Rattus norvegicus Afg3l2 AFG3 like matrix AAA peptidase subunit 2

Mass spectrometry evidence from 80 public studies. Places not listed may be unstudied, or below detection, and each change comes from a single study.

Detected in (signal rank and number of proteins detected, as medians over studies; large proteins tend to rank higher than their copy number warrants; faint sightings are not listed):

- right ventricle [rank 330 of 5300 (1 study)]
- heart left ventricle [rank 280 of 3300 (4 studies, 160 to 750)]
- left ventricle [rank 360 of 5400 (1 study)]
- nucleus accumbens [rank 460 of 5900 (2 studies, 430 to 500)]
- INS-1 cells [rank 480 of 5000 (1 study)]
- neurointermediate lobe of pituitary [rank 610 of 7400 (2 studies, 520 to 700)]
- right atrium [rank 540 of 5700 (1 study)]
- left atrium [rank 550 of 5600 (1 study)]
- medial prefrontal cortex [rank 510 of 4500 (1 study)]
- spermatocytes [rank 510 of 4300 (1 study)]
- heart [rank 460 of 3200 (10 studies, middle half 420 to 550)]
- R28 cells [rank 640 of 4200 (1 study)]
- kidney tubules [rank 860 of 5900 (1 study)]
- spermatids [rank 770 of 4200 (1 study)]
- cerebellum molecular layer [rank 860 of 5100 (1 study)]
- cerebellar white matter [rank 850 of 4900 (1 study)]
- frontal cortex [rank 930 of 5800 (2 studies, 440 to 1400)]
- glomerulus [rank 980 of 6200 (1 study)]
- hippocampus [rank 820 of 4200 (10 studies, middle half 680 to 1200)]
- Sertoli cells [rank 880 of 4400 (1 study)]
- atrial cardiomyocytes [rank 890 of 4400 (1 study)]
- neocortex [rank 800 of 3300 (1 study)]
- medial amygdala [rank 940 of 4500 (1 study)]
- cardiomyocytes [rank 910 of 4000 (3 studies, 380 to 1100)]
- kidney [rank 1200 of 6200 (4 studies, 1200 to 1500)]
- cardiomyocyte-neuron co-culture [rank 790 of 2500 (1 study)]
- INS-1E cells [rank 1300 of 6300 (2 studies, 750 to 1800)]
- liver microtissues [rank 500 of 880 (1 study)]
- cerebral cortex [rank 1100 of 3900 (1 study)]
- primary hepatocytes [rank 850 of 2200 (1 study)]
- liver [rank 1200 of 3700 (7 studies, 770 to 1500)]
- brain [rank 1200 of 3300 (5 studies, 1100 to 1300)]
- primitive heart tube [rank 1800 of 7100 (1 study)]
- prostate [rank 1300 of 3900 (1 study)]
- NR8383 cells [rank 1700 of 6000 (1 study)]
- skeletal muscle [rank 1300 of 3400 (1 study)]
- testis [rank 1500 of 4400 (2 studies, 1500 to 1600)]
- cortical neurons [rank 1400 of 3300 (2 studies, 1300 to 1400)]
- spinal cord [rank 2200 of 6700 (2 studies, 1700 to 2600)]
- trigeminal ganglion [rank 1800 of 4800 (1 study)]
- heart primordium [rank 2300 of 7200 (1 study)]
- cultured neuronal cells [rank 2100 of 6300 (1 study)]
- lung [rank 2400 of 7600 (2 studies, 2200 to 2600)]
- bone marrow mesenchymal stromal cells [rank 2400 of 7300 (1 study)]
- spinal dorsal horn [rank 1200 of 1700 (1 study)]
- submandibular gland [rank 2000 of 4700 (1 study)]
- oligodendrocyte precursor cells [rank 2200 of 3400 (1 study)]
- RCS cells [rank 2300 of 3400 (1 study)]

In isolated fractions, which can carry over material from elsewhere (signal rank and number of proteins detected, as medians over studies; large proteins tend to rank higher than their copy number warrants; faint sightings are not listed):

- right ventricle, mitochondria [rank 89 of 2500 (1 study)]
- frontal cortex, synaptosomes [rank 240 of 6700 (1 study)]
- heart, mitochondria [rank 120 of 790 (1 study)]
- L6 myoblasts, membranes [rank 420 of 6200 (1 study)]
- hippocampus, synaptoneurosomes [rank 490 of 3800 (1 study)]
- INS-1E cells, membranes [rank 770 of 9300 (1 study)]
- striatum, membranes [rank 640 of 2400 (1 study)]
- liver, microsomes [rank 1400 of 5400 (1 study)]
- INS-1E cells, nucleus [rank 2800 of 9300 (1 study)]

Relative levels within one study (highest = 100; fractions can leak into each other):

- right ventricle 100, left ventricle 91, right atrium 44, left atrium 40
- kidney 100, skeletal muscle 74, testis 72, lung 39
- fractions of INS-1E cells: membranes 100, whole 38, nucleus 20, cytoplasm 3

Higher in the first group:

- membrane-enriched fraction of rat L6 myoblast cell line differentiated into myotubes; 7-day myotubes vs undifferentiated myoblasts: 1.4-fold (n=3)

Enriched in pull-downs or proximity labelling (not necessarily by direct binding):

- RFP-Trap pull-downs from neonatal rat ventricular myocytes; PDE2A2-mCherry pull-down vs mCherry alone: quantified only in PDE2A2 bait (n=3)

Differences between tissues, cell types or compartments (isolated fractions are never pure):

- Rattus norvegicus; cardiac fibroblasts vs cardiomyocytes: 4.1-fold lower (n=3)
- Rattus norvegicus INS-1E cells; cytoplasm vs total lysate: 20-fold lower (n=3)
- Rattus norvegicus INS-1E cells; membrane fraction vs total lysate: 2.2-fold higher (n=3)
- Rattus norvegicus INS-1E cells; nucleus vs total lysate: 2-fold lower (n=3)
- heart tissue of rats; left atrium vs left ventricle: 2.3-fold lower (n=3)
- Rattus norvegicus; lung vs kidney: 2.7-fold lower (n=4)
- heart tissue of rats; right atrium vs right ventricle: 2.3-fold lower (n=3)